**RBCS1, Ribulose bisphosphate carboxylase small subunit in Glycine max [C6T1Y2]**

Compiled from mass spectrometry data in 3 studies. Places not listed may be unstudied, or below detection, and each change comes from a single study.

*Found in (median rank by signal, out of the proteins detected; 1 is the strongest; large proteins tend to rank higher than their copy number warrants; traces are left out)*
- leaf (Glycine max with Tetranychus urticae)  #4 of 840 (1 study)
- miso (microbial community with Glycine max)  #70 of 1200 (1 study)
- seed  #140 of 3500 (1 study)
- tofu  #170 of 1300 (1 study)